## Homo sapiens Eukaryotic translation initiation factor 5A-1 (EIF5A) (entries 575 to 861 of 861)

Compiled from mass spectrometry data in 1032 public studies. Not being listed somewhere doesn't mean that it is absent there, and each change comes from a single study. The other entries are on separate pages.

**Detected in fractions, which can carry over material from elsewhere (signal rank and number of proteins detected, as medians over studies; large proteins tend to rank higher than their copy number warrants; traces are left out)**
HUVEC, extracellular vesicles (Homo sapiens with Zika virus); #14 of 660 (1 study)
BLaER1 cells, chromatin; #41 of 4800 (1 study)
HEK293F cells, cytosol; #38 of 2900 (1 study)
engineered vascular tissue, soluble extract; #93 of 8100 (1 study)
HEK293 cells, culture medium; #60 of 2500 (1 study)
apoptotic bodies, extracellular vesicles; #61 of 2200 (1 study)
MEG-01 cells, secretome; #67 of 2300 (1 study)
C-33 A cells, cytoplasm; #67 of 2300 (1 study)
THP-1 macrophages, culture medium; #35 of 430 (1 study)
HEK293F cells, cytoplasm; #130 of 5700 (1 study)
foreskin fibroblasts, cytoplasm; #160 of 5900 (1 study)
HCT116 cells, cytoplasm; #110 of 3000 (2 studies, 90 to 140)
MDA-MB-231 cells, culture medium; #78 of 1400 (2 studies, 66 to 90)
HIPEC cells, extracellular vesicles (Homo sapiens with Human betaherpesvirus 5); #100 of 2300 (1 study)
IMR-90 cells, soluble fraction; #190 of 7100 (1 study)
U2OS cells, mitochondria-enriched membranes; #140 of 3900 (1 study)
engineered vascular tissue, ECM-enriched extract (guanidine); #200 of 7800 (1 study)
JEG-3 cells, extracellular vesicles (Homo sapiens with Zika virus); #94 of 1600 (1 study)
kidney organoids, cellular fraction; #150 of 4100 (1 study)
HEK293T cells, microsomes; #190 of 6400 (1 study)
HD-MB03 cells, nucleus; #120 of 2200 (1 study)
pancreatic cancer cell lines, nucleus; #130 of 2800 (1 study)
LN-308 cells, culture medium; #86 of 1100 (1 study)
IMR-90 cells, insoluble fraction; #230 of 7300 (1 study)
HIPEC cells, extracellular vesicles; #130 of 2200 (1 study)
JEG-3 cells, extracellular vesicles; #110 of 1600 (1 study)
HEK293F cells, sucrose cushion pellet; #130 of 2000 (1 study)
fibroblasts, virions (human cytomegalovirus with Homo sapiens); #58 of 400 (1 study)
16HBE14o- cells, extracellular vesicles; #100 of 1200 (1 study)
RPE1 cells, DNA-protein cross-links; #140 of 2200 (1 study)
fibroblasts, cytosol (Homo sapiens with Murine respirovirus); #230 of 5900 (1 study)
fibroblasts, cytosol; #240 of 6100 (1 study)
HCT116 cells, membranes; #190 of 3800 (1 study)
brain microvascular endothelial cells, extracellular vesicles; #150 of 2200 (2 studies, 120 to 170)
HBEC3-KT cells, culture medium; #68 of 460 (1 study)
DOK cells, migrasomes; #150 of 2300 (1 study)
lung cancer cell lines, culture medium; #210 of 4100 (1 study)
HEK293F cells, microsomes; #200 of 3500 (1 study)
glioblastoma cells, culture medium; #160 of 2300 (1 study)
fetal cortex cerebroids, cellular CHAPS-soluble fraction; #180 of 2700 (1 study)
breast cancer cell lines, culture medium; #130 of 1500 (1 study)
kidney organoids, extracellular matrix; #210 of 3500 (1 study)
blood, depleted of abundant proteins; #120 of 1100 (1 study)
HEK293 cells, mitochondria; #300 of 6900 (3 studies, 230 to 1800)
BJ fibroblasts, protein aggregates; #140 of 1500 (1 study)
breast cancer bone metastatic cells, Dact1 condensates; #120 of 1100 (1 study)
WI-26 fibroblasts, culture medium; #160 of 2000 (1 study)
H1703 cells, culture medium; #120 of 1100 (1 study)
NCCIT cells, membranes; #220 of 3400 (1 study)
virions (Human betaherpesvirus 5 with Homo sapiens); #200 of 2800 (1 study)
H1975 cells, culture medium; #120 of 920 (2 studies, 83 to 160)
H3255 cells, culture medium; #120 of 840 (1 study)
H522 cells, culture medium; #150 of 1300 (1 study)
dental pulp stem cells, culture medium; #210 of 2300 (1 study)
A549 cells, culture medium; #230 of 2900 (2 studies, 68 to 400)
iPSC-derived cardiomyocytes, culture medium; #170 of 1500 (1 study)
colorectal cancer cell lines, culture medium; #280 of 4100 (1 study)
Kelly cells, culture medium; #120 of 690 (1 study)
stomach, ultrafiltrate below 10 kDa; #180 of 1700 (1 study)
U-87 MG cells, histones; #84 of 320 (1 study)
NB-19 cells, culture medium; #130 of 750 (1 study)
SW1573 cells, culture medium; #150 of 970 (1 study)
MOLM-13 cells, mitochondria; #220 of 2100 (1 study)
appendix, lysosome-enriched fraction; #230 of 2100 (1 study)
Expi293F cells, extracellular vesicles; #260 of 2900 (1 study)
MM.1S cells, cell surface; #270 of 2900 (1 study)
HepaRG cells, culture medium; #130 of 640 (1 study)
pancreatic cancer cell lines, culture medium; #290 of 2900 (2 studies, 180 to 390)
hemodialysis filter membrane eluate, eluate; #180 of 1000 (1 study)
iPSC-derived cortical neurons, insoluble fraction; #320 of 3200 (1 study)
RL95-2 cells, extracellular vesicles; #210 of 1400 (1 study)
HCC4006 cells, culture medium; #170 of 850 (1 study)
skin, cellular extract; #230 of 1500 (1 study)
PANC-1 cells, extracellular vesicles; #300 of 2500 (1 study)
U2OS cells, nucleus; #330 of 3100 (1 study)
3D bone model, culture medium; #290 of 2300 (1 study)
iPSC-derived cardiac fibroblast matrix, decellularized extracellular matrix; #460 of 5700 (1 study)
stem cells from human exfoliated deciduous teeth, culture medium; #280 of 2100 (1 study)
K562 cells, NP-40-soluble fraction; #450 of 5400 (1 study)
Jurkat cells, extracellular vesicles; #390 of 3600 (1 study)
glioma cells, extracellular vesicles; #200 of 980 (1 study)
fetal cortex cerebroids, soluble ECM fraction; #340 of 2800 (1 study)
frontal cortex, sarkosyl-insoluble fraction; #180 of 720 (1 study)
HEK293T cells, culture medium; #270 of 1600 (1 study)
cancer-associated fibroblasts, culture medium; #430 of 4100 (1 study)
HBEC34-KT cells, culture medium; #260 of 1400 (1 study)
A3.01 cells, extracellular vesicles; #190 of 770 (1 study)
brain white matter, myelin; #470 of 4600 (1 study)
PC-3 cells, extracellular vesicles; #430 of 3600 (1 study)
substantia nigra, neuromelanin granules; #300 of 1800 (1 study)
pancreatic cancer cell lines, cell surface; #430 of 3600 (1 study)
platelets, secretome; #310 of 1900 (1 study)
lung, soluble fraction; #360 of 2300 (1 study)
mesenchymal stromal cells, extracellular vesicles; #360 of 2200 (1 study)
NCI-H2081 cells, culture medium; #290 of 1400 (1 study)
urine, extracellular vesicles; #320 of 1700 (3 studies, 240 to 400)
retina, lysis buffer extract; #520 of 4400 (1 study)
H2228 cells, culture medium; #280 of 1300 (1 study)
fibroblasts, organelles (Homo sapiens with Murine respirovirus); #640 of 6700 (1 study)
HCC4011 cells, culture medium; #240 of 850 (1 study)
brain, sarkosyl-insoluble fraction; #410 of 2500 (1 study)
HepG2 cells, mitochondria; #340 of 1700 (1 study)
vascular smooth muscle cells, extracellular vesicles; #520 of 3900 (1 study)
HEK293T cells, mitochondria; #450 of 2800 (2 studies, 140 to 750)
bone marrow mesenchymal stromal cells, culture medium; #380 of 1900 (1 study)
RPE1 cells, chromatin; #590 of 4600 (1 study)
fibroblasts, organelles; #720 of 6700 (1 study)
RPMI 8226 cells, cell surface; #370 of 1700 (1 study)
gastric mucus, mucus; #290 of 970 (1 study)
primary NK cells, extracellular vesicles; #390 of 1700 (1 study)
AMO-1 cells, cell surface; #550 of 3400 (1 study)
bronchial epithelial cells, mucus; #600 of 4000 (1 study)
SH-SY5Y cells, extracellular neuromelanin-like granules; #420 of 1900 (1 study)
blood plasma, depleted of abundant proteins; #460 of 2200 (6 studies, 140 to 710)
retina, RIPA buffer extract; #670 of 4600 (1 study)
blood plasma, extracellular vesicles; #400 of 1600 (2 studies, 180 to 620)
HL-60 cells, nucleus; #360 of 1300 (1 study)
HCT116 cells, mitochondria; #520 of 2700 (1 study)
nasal epithelial cells, mucus; #640 of 4000 (1 study)
PANC-1 cells, cell surface; #390 of 1400 (1 study)
SK-BR-3 cells, membranes; #510 of 2500 (1 study)
kidney tubulointerstitium, extracellular matrix-enriched fraction; #410 of 1500 (1 study)
SH-SY5Y cells, mitochondria; #580 of 3000 (1 study)
KU812 cells, RNA-binding proteome; #400 of 1400 (1 study)
HEK293T cells, lysosomes; #560 of 2600 (1 study)
keratinocytes, integrin adhesion complexes; #430 of 1500 (1 study)
fibroblasts, nucleus (Homo sapiens with Murine respirovirus); #930 of 6600 (1 study)
N/TERT keratinocytes, cell surface; #610 of 2800 (1 study)
PNT2 cells, membranes; #630 of 3000 (1 study)
hippocampus, lysis buffer extract; #760 of 4300 (1 study)
HEK293F cells, nucleus; #840 of 5100 (1 study)
fibroblasts, nucleus; #1000 of 6600 (1 study)
angular gyrus, Sarkosyl-soluble fraction; #820 of 4000 (1 study)
myotubes, culture medium; #650 of 2500 (1 study)
hippocampus, RIPA buffer extract; #860 of 4200 (1 study)
white matter, extracellular vesicles; #810 of 3500 (1 study)
HEK293 cells, polysome fractions 9-10; #740 of 2900 (1 study)
retinal pigment epithelium, mitochondria-enriched fraction; #930 of 4100 (1 study)
angular gyrus, sarkosyl-insoluble fraction; #910 of 4000 (1 study)
PC-3 cells, membranes; #1000 of 4600 (1 study)
amniotic fluid, extracellular vesicles; #990 of 4100 (2 studies, 760 to 1200)
LNCaP cells, extracellular vesicles; #1000 of 3800 (1 study)
plasma cells, cell surface; #970 of 3500 (1 study)
K562 cells, lysosomes; #1100 of 3700 (1 study)
glioblastoma cells, mitochondria-associated membranes; #1600 of 7500 (1 study)

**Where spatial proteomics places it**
cytoplasm; MRC-5 cells, fibroblasts, liver
dense cytosol; MRC-5 cells, fibroblasts
cytosol; SGBS preadipocytes, iNeurons, iPSC-CMs

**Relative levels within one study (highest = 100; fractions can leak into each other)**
haematopoietic and lymphoid cancer cell lines 100, pleura cancer cell lines 70, kidney cancer cell lines 66, skin cancer cell lines 65, down to bone cancer cell lines 40
SK-BR-3 cells membranes 100, PNT2 cells membranes 89, Caco-2 cells membranes 32
HuH-1 cells 100, HLF cells 56, PLC/PRF/5 cells 56, Hep3B cells 49, down to SNU-387 cells 25
HuH-1 cells 100, HLF cells 56, PLC/PRF/5 cells 55, PH5CM-LTb1 cells 50, down to SNU-387 cells 25
fractions of blood plasma: depleted of abundant proteins 100, extracellular vesicles 8
GIN28 cells 100, GIN8 cells 60, GIN31 cells 54, astrocytes 31
GIN28 cells membranes 100, GIN8 cells membranes 73, GIN31 cells membranes 54, astrocytes membranes 49
ES-2 cells 100, KURAMOCHI cells 85, IGROV1 cells 76, A2780 cells 67, down to NIH:OVCAR-3 cells 33
fractions of HEK293T cells: whole 100, microsomes 88, REEP5-positive ER membrane vesicles 26
fractions of HEK293T cells: whole 100, microsomes 73, SEC61b-positive ER membrane vesicles 37
fractions of MDA-MB-231 cells: blebbisomes 100, motile vesicles 64, large extracellular vesicles 42, small extracellular vesicles 32

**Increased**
vemurafenib (24 h) vs untreated — human A375 melanoma cells — 2.9x (n=3)
SARS-CoV-2 infection vs mock — primary human brain astrocytes cultured from healthy cortical tissue — 1.5x (n=3)
EBV infection (2 days) vs uninfected — primary B cells isolated from human peripheral blood and cultured — 1.5x (n=3)
EBV infection (4 days) vs uninfected — primary B cells isolated from human peripheral blood and cultured — 1.7x (n=3)
EBV infection (7 days) vs uninfected — primary B cells isolated from human peripheral blood and cultured — 1.6x (n=3)
EBV infection (14 days) vs uninfected — primary B cells isolated from human peripheral blood and cultured — 1.5x (n=3)
EBV infection (28 days) vs uninfected — primary B cells isolated from human peripheral blood and cultured — 1.6x (n=3)
activated platelet-rich plasma vs platelet-poor plasma — blood plasma fractions of elderly patients after depletion of abundant proteins — 8.7x (n=32)
7 days storage vs immediate processing, citrate tube — large extracellular vesicles isolated from blood plasma of healthy adults — 4.1x (n=3)
SARS-CoV-2 infection (24 h) vs mock — human Calu-3 cells — 2.5x (n=3)
subarachnoid hemorrhage vs control — cerebrospinal fluid from human patients — 1.6x (n=4)
colon tumour vs non-tumour mucosa — extracellular vesicles isolated from the interstitium of human colon tissue — 2x (n=10)
interferon gamma (600 ng/ml, 48 h) vs DMSO vehicle control — colorectal cancer patient-derived organoid cells expanded in culture — 1.6x (n=3)
TSPAN2 overexpression vs CD63 overexpression — extracellular vesicles from human HEK-293T cells — 1.6x (n=3)
iPSC 201B7 vs parental dermal fibroblasts — human induced pluripotent stem cells 201B7 vs human dermal fibroblasts HDF1388 in culture — 4.2x (n=3)
chronic BRAF-inhibitor resistant vs parental, both DMSO-treated — human K029A melanoma cells — 1.8x (n=3)
formalin-fixed paraffin-embedded vs fresh frozen preservation — WHO grade I meningioma tumour tissue from patients — 2.8x (n=8)
IGF1 supplementation vs none, day 5 of differentiation — primary human myotubes differentiated in culture from skeletal muscle myoblasts in serum-free medium — 1.9x (n=4)
IGF1 supplementation vs none, day 8 of differentiation — primary human myotubes differentiated in culture from skeletal muscle myoblasts in serum-free medium — 1.6x (n=4)
IGF1 supplementation vs none, day 9 of differentiation — primary human myotubes differentiated in culture from skeletal muscle myoblasts in serum-free medium — 1.5x (n=4)
IGF1 supplementation vs none, day 10 of differentiation — primary human myotubes differentiated in culture from skeletal muscle myoblasts in serum-free medium — 1.7x (n=4)

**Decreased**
actinomycin D + nutlin-3a vs untreated — human A549 lung carcinoma cells (lysate) — 1.9x (n=3)
term vs second trimester gestation — extracellular vesicles isolated from human amniotic fluid — 1.7x (n=6)
ARDS vs healthy control — sorted CD14++CD16- classical blood monocytes of adults — 2x (n=4)
Torin plus ATR inhibitor vs Torin alone — cultured human cells (FamB set) — 1.5x (n=4)
STM METTL3 inhibitor vs DMSO — cultured human cells — 1.6x (n=4)
14 days of differentiation (PBS) vs undifferentiated — human neural stem cells differentiated in culture for 14 days vs human neural stem cells in culture — 1.8x (n=3)
Barrett's esophagus vs normal esophagus — esophageal biopsies from humans — 1.6x (n=5)
neoplastic parenchyma vs histologically healthy acinar parenchyma — microdissected parenchymal regions of pancreas from pancreatic ductal adenocarcinoma patients — 2x (n=9)
YRDC knockdown vs control knockdown, both in high threonine medium — human GSC456 glioblastoma stem cells — 1.4x (n=4)
chronic heat stress 39 °C for 4 days vs 37 °C, wild type — human HEK293T cells — 1.8x (n=3)
chronic heat stress 39 °C for 4 days vs 37 °C, Hsp90α knockout — human HEK293T cells — 1.6x (n=3)
chronic heat stress 39 °C for 4 days vs 37 °C, Hsp90β knockout — human HEK293T cells — 1.6x (n=3)
MG132 vs DMSO in cysteine-free medium — human HEK293T cells — 1.5x (n=4)
day 12 of hepatogenic differentiation vs day 0 undifferentiated — human induced pluripotent stem cells undergoing hepatogenic differentiation — 2.1x (n=4)
day 12 of HC3X differentiation vs day 0 undifferentiated — human induced pluripotent stem cells undergoing hepatogenic differentiation — 2.1x (n=4)
day 20 of HC3X differentiation vs day 0 undifferentiated — human induced pluripotent stem cells undergoing hepatogenic differentiation — 2.5x (n=4)
MG132 (from 2 h after infection) vs no MG132, in vaccinia virus infection at 12 h — human HFFF-TERT fibroblasts — 1.4x (n=3)
Torin2 (24 h) vs DMSO — human HMC3 microglial cells — 2x (n=3)
25 µM mitragynine (24 h) vs DMSO vehicle — human HT-29 colorectal adenocarcinoma cells — 1.5x (n=5)
50 µM mitragynine (24 h) vs DMSO vehicle — human HT-29 colorectal adenocarcinoma cells — 1.7x (n=5)
induced hepatocytes vs iPSCs, both control — induced hepatocytes differentiated from human iPSCs in culture vs human induced pluripotent stem cells — 2.5x (n=5)
Ngn2-induced neurons (18 days) vs hiPSCs — human hiPSC-derived Ngn2-induced neurons vs human hiPSCs — 3.5x (n=2)
day 2 vs day 0 of neuronal differentiation — H9 human embryonic stem cells differentiating into induced neurons by NGN2 induction — 1.4x (n=2)
day 4 vs day 0 of neuronal differentiation — H9 human embryonic stem cells differentiating into induced neurons by NGN2 induction — 1.8x (n=2)
day 6 vs day 0 of neuronal differentiation — H9 human embryonic stem cells differentiating into induced neurons by NGN2 induction — 2.2x (n=2)
day 8 vs day 0 of neuronal differentiation — H9 human embryonic stem cells differentiating into induced neurons by NGN2 induction — 2.1x (n=2); this study has 2 more such comparisons
9 days of differentiation vs undifferentiated iPSCs — human iPSC-derived NGN2-induced glial-free excitatory neurons (igNeurons) differentiated from iPSCs — 2.4x (n=3)
day 40 neurons vs undifferentiated iPSCs — human iPSC-derived NGN2-induced glial-free excitatory neurons (igNeurons) differentiated from iPSCs — 3.4x (n=3)
day 14 of neuronal induction vs undifferentiated iPSCs — human iPSC-derived cells carrying doxycycline-inducible NGN2, cultured feeder-free — 1.7x (n=3)
day 7 of neuronal differentiation vs undifferentiated iPSCs — human KOLF2.1J iPSCs differentiated into neurons in culture — 2.5x (n=5)
day 21 of neuronal differentiation vs undifferentiated iPSCs — human KOLF2.1J iPSCs differentiated into neurons in culture — 2.1x (n=5)
day 28 of neuronal differentiation vs undifferentiated iPSCs — human KOLF2.1J iPSCs differentiated into neurons in culture — 1.9x (n=5)
day 7 of differentiation vs day 0 iPSCs — human Ff-I01 iPSCs differentiated into hepatocyte-like cells in 2D culture — 3.1x (n=3)
day 9 of differentiation vs day 0 iPSCs — human Ff-I01 iPSCs differentiated into hepatocyte-like cells in 2D culture — 3.5x (n=3)
day 11 of differentiation vs day 0 iPSCs — human Ff-I01 iPSCs differentiated into hepatocyte-like cells in 2D culture — 4.7x (n=3)
day 13 of differentiation vs day 0 iPSCs — human Ff-I01 iPSCs differentiated into hepatocyte-like cells in 2D culture — 4.9x (n=3); this study has 2 more such comparisons
ATP6V1E1 knockdown vs non-targeting control — lysosomes isolated by Lyso-IP from human K562 CRISPRi cells (total lysosomal extract) — 1.3x (n=3)
differentiation day 2 (48 h) vs proliferating myoblasts (day -1) — immortalized human KM155C25 skeletal muscle satellite cells — 1.3x (n=3)
differentiation day 3 (72 h) vs proliferating myoblasts (day -1) — immortalized human KM155C25 skeletal muscle satellite cells — 2.1x (n=3)
differentiation day 4 (96 h) vs proliferating myoblasts (day -1) — immortalized human KM155C25 skeletal muscle satellite cells — 2.5x (n=3)
day 15 of differentiation vs day 0, wild type — human LUHMES cells differentiated towards neurons in culture — 2.2x (n=3)
co-culture with neural progenitor cells vs spheroids alone — human MCF-7 breast cancer cells FACS-sorted from 3D spheroids — 2.3x (n=4)
long-term estrogen deprivation vs parental regular medium — human MCF7 breast cancer cells — 1.6x (n=3)
palbociclib (7 days) vs DMSO, in serum-containing medium — human MDA-MB-231 breast cancer cells — 1.5x (n=2)
differentiation time point 10 vs time point 1 — human iPSC-derived patterned motor neurons — 2.4x (n=2)
500 nM brequinar (7 days) vs DMSO — human PaTu-8902 pancreatic cancer cells — 1.8x (n=3)
5 uM brequinar (7 days) vs DMSO — human PaTu-8902 pancreatic cancer cells — 1.4x (n=3)
day 8 vs day 0 of neuronal induction, 2D culture — human ReNcell neural stem cells differentiated into neurons — 1.5x (n=2)
day 18 vs day 0 of neuronal induction, 2D culture — human ReNcell neural stem cells differentiated into neurons — 1.5x (n=2)
day 18 vs day 0 of neuronal induction, 3D culture — human ReNcell neural stem cells differentiated into neurons — 1.4x (n=2)
CTCF degradation by IAA (48 h) vs untreated — human SEM B-cell acute lymphoblastic leukemia cells carrying an auxin-inducible degron on CTCF — 1.3x (n=3)
differentiated vs undifferentiated, wild type — human SH-SY5Y neuroblastoma cells — 1.7x (n=3)
retinoic acid in 10% FBS for 6 days vs undifferentiated — human SH-SY5Y neuroblastoma cells — 2.1x (n=3)
retinoic acid then retinoic acid plus TPA in 10% FBS for 6 days vs undifferentiated — human SH-SY5Y neuroblastoma cells — 1.8x (n=3)
retinoic acid in 3% FBS for 6 days vs undifferentiated — human SH-SY5Y neuroblastoma cells — 2.2x (n=3)
retinoic acid then retinoic acid plus TPA in 3% FBS for 6 days vs undifferentiated — human SH-SY5Y neuroblastoma cells — 1.6x (n=3)
differentiation for 10 days vs undifferentiated, wild type — human SH-SY5Y neuroblastoma cells — 1.6x (n=3)
2 days after wounding vs 1 day after wounding — full-thickness skin biopsies from leg wounds of healthy older adults — 1.3x (n=14)
oxaliplatin vs untreated, both with scramble siRNA — human SW620 colorectal cancer cells — 1.9x (n=3)
40 nM bis-HTE-dd-cGAMP for 18 h vs untreated — human THP-1 monocytic cells — 2x (n=4)
temozolomide for 6 days vs untreated — human U251 glioblastoma cells under continuous temozolomide treatment — 1.6x (n=5)

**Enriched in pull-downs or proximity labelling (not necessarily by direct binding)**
NCAP-GFP-His pull-down vs GFP-His alone, both after 100 µM arsenite for 1 h — anti-His pull-downs from human A549 lung carcinoma cells transfected with GFP-His-tagged constructs — quantified only in NCAP, arsenite (n=3)
FLAG-PLIN5 pull-down vs FLAG-β-Gal pull-down — anti-FLAG pull-downs from human AC16 cardiomyocytes — quantified only in PLIN5 wt IP (n=3)
FLAG-PLIN5(Δ461-463) pull-down vs FLAG-β-Gal pull-down — anti-FLAG pull-downs from human AC16 cardiomyocytes — quantified only in PLIN5 Δ461-463 IP (n=3)
PLIN1-APEX2 labeling vs negative control without H2O2, both with forskolin — neutravidin pull-downs of biotinylated proteins from human adipocytes differentiated in culture from adipose-derived progenitor cells — quantified only in PLIN1 Fsk (n=3)
APEX2-CFTR WT pull-down vs non-transfected cells — streptavidin pull-downs of biotinylated proteins from human HEK293 cells — 10x (n=3)
APEX-ABCC4 vs knockout cells without APEX construct, DMSO-treated — streptavidin pull-downs of APEX-ABCC4 proximity labeling in ABCC4-knockout HEK293 cells — quantified only in ABCC4 DMSO (n=2)
chromatosome (unmodified H1.2) pull-down vs empty beads — streptavidin-bead pull-downs from human HEK293T cell lysate — 14x (n=3)
AKAP2 pull-down vs empty vector pull-down — Strep-Tactin pull-downs from human HEK293T cells — 3.1x (n=3)
EVI1 pull-down vs IgG control — anti-EVI1 RIME pull-downs from human HNT34 cells — 2.9x (n=2)
TLR7 probe vs IgG control — streptavidin pull-downs of cell-surface proximity-labelled human MEL562 melanoma cells — 8.8x (n=3)
IFNAR1-TurboID vs Lyn11-GFP-TurboID, both with IFN-α2 for 20 min — streptavidin pull-downs of biotinylated proteins from human MRC-5/hTERT lung fibroblasts expressing TurboID fusions — quantified only in IFNAR1 20 min (n=3)
IFNAR2-TurboID vs Lyn11-GFP-TurboID, both with IFN-α2 for 60 min — streptavidin pull-downs of biotinylated proteins from human MRC-5/hTERT lung fibroblasts expressing TurboID fusions — quantified only in IFNAR2 60 min (n=3)
anti-GR pull-down vs rabbit IgG pull-down, vehicle-treated cells — chromatin RIME pull-downs from human NALM6 B-cell acute lymphoblastic leukemia cells — quantified only in GR vehicle (n=3)

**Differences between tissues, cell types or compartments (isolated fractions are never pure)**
nucleus vs cytosol, resting cells — Homo sapiens CD4+ T cells — 4.8x lower (n=3)
membrane/organelle fraction vs cytosol, resting cells — Homo sapiens CD4+ T cells — 2x lower (n=3)
isolated cerebral vessels vs bulk cortical tissue — cortical brain tissue of healthy adult humans — 8.5x lower (n=4)
non-vesicular fraction vs small EVs — conditioned medium of human DiFi colorectal cancer cells grown in a 3D hollow-fiber bioreactor — quantified only in Small EVs (n=4)
fibroblastic foci vs IPF alveoli — laser-capture microdissected formalin-fixed lung tissue from humans — 2x higher (n=12)
nuclear vs cytoplasmic fraction, mock-infected — Homo sapiens foreskin fibroblasts — 11x lower (n=3)
red HAVOC partition vs bulk section — FFPE IDH-wild-type glioblastoma tissue sections — 1.5x higher (n=3)
HBMEC/ciB vs hCMEC/D3 plasma membrane — Homo sapiens plasma membrane — 1.6x higher (n=3)
nuclear fraction vs cytoplasmic fraction — Homo sapiens HEK293F cells — 5.7x lower (n=4)
neurites vs somata, wild-type ZNF804A — Homo sapiens iPSC-derived cortical neurons — 2.2x higher (n=5)
KURAMOCHI vs OVSAHO cells — Homo sapiens — 1.6x higher (n=6)
KURAMOCHI vs NIHOVCAR3 cells — Homo sapiens — 2.2x higher (n=6)
KURAMOCHI vs CAOV3 cells — Homo sapiens — 1.7x higher (n=6)
MCF-7 vs HEK293 cells — Homo sapiens — 1.8x lower (n=3)
MoVes vs small EVs — extracellular vesicles from human MDA-MB-231 breast cancer cells — 2x higher (n=3)
extracellular vesicle fraction vs soluble factor fraction — serum-free conditioned medium of human MRC5 lung fibroblasts — 3.6x higher (n=5)
nucleus vs cytosol — human neural stem cells — 1.8x lower (n=4)
hSYN1::dTomato+ neurons vs SOX2::EGFP+ progenitors at day 40 — Homo sapiens — 2.5x lower (n=3)
islets vs exocrine tissue, non-pregnant — Homo sapiens — 2.3x lower (n=6)
PC3 vs 22RV1 cells, both vehicle controls in full medium — Homo sapiens — 2x lower (n=2)
small extracellular vesicles vs cell lysate — human SW480 colorectal cancer cells — 1.6x lower (n=3)
large extracellular vesicles vs cell lysate — human SW480 colorectal cancer cells — 1.6x lower (n=3)
small membrane-bound remnants vs cell lysate — human SW480 colorectal cancer cells — 1.7x lower (n=3)
small extracellular vesicles vs cell lysate — human SW620 colorectal cancer cells — 2.7x lower (n=3)
large extracellular vesicles vs cell lysate — human SW620 colorectal cancer cells — 2.1x lower (n=3)
small membrane-bound remnants vs cell lysate — human SW620 colorectal cancer cells — 2x lower (n=3)

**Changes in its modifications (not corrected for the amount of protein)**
K47 acetylation (P63241): HDAC3 knockout with catalytically inactive HDAC3 vs wild type — human HAP1 cells — 3.3x higher (n=3)
K47 acetylation (P63241): KANSL2 knockout vs wild type — human JJN3 multiple myeloma cells — 2.7x higher (n=4)
S44 phosphorylation (P63241): 10% serum (10 min) vs untreated — human BT-474 cells — 17x higher (n=4)
S44 phosphorylation (P63241): 10% serum (10 min) vs untreated — human cardiac myocytes (HCM) in culture — 8.7x lower (n=4)
S44 phosphorylation (P63241): additional 10% serum (10 min) vs untreated — human SU-DHL-4 cells — 13x higher (n=4)
S46 phosphorylation (P63241): 30 min anti-IgM stimulation vs unstimulated, both with DMSO solvent — human BL-2 Burkitt lymphoma cells — 1.3x higher (n=2)
S75 phosphorylation (P63241): 10% serum (10 min) vs untreated — human ML-1 cells — 2.9x lower (n=4)